Alkbh1 (Nucleic acid dioxygenase ALKBH1), Mus musculus [P0CB42]

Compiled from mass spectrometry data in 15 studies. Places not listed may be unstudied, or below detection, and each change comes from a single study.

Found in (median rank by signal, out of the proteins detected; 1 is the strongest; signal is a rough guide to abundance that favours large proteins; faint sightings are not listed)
  Neuro-2a cells; #3700 of 7200 (2 studies, 3000 to 4400)
  lung adenocarcinoma cells; #3300 of 5500 (1 study)
  hepatoma cells; #5200 of 8600 (1 study)
  B cells; #5200 of 7500 (1 study)
  IMG microglial cells; #5700 of 8300 (1 study)

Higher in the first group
  primary B cells from mouse lymph nodes; activated vs naive: quantified only in Activated control (n=3)
  primary CD4+ T cells from mice transduced with an empty vector; CD3/CD28 activation for 24 h vs non-stimulated, empty vector: 1.6x (n=4)
  primary CD4+ T cells from mice transduced with an empty vector; CD3/CD28 activation for 48 h vs non-stimulated, empty vector: 2.5x (n=4)
  CD8+ T cells from wild-type mice; CD3/CD28 stimulation for 48 h vs not stimulated, Foxk1 knockout: 1.8x (n=4)
  sorted male germ cells from mouse testis; zygotene vs leptotene spermatocytes: 1.7x (n=3)
  sorted male germ cells from mouse testis; early pachytene vs zygotene spermatocytes: 1.7x (n=3)

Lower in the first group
  primary B cells from mouse lymph nodes, activated in culture; rapamycin vs no rapamycin, both with anti-IgM + anti-CD40 + IL-4: 4.7x (n=3)
  in vitro activated cytotoxic T lymphocytes from mouse, maintained in IL-2; Usp30 knockout vs wild type, IL-2 maintained: quantified only in WT IL-2 (n=4)
  mouse RAW264.7 macrophage cells; heat stress vs control: 2.6x (n=3)

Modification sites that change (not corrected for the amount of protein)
  S378 phosphorylation (P0CB42): mouse 3T3-L1 adipocytes differentiated in culture; dexamethasone vs untreated, both unstimulated: 1.7x lower (n=4)
  S378 phosphorylation (P0CB42): mouse Ba/F3 pro-B cells expressing JAK2 V617F; Ybx1 shRNA knockdown vs non-targeting shRNA: 1.9x lower (n=4)
  S378 phosphorylation (P0CB42): mouse Ba/F3 cells expressing FLT3-ITD with the insertion in the juxtamembrane domain; quizartinib (24 h) vs untreated: 1.8x lower (n=4)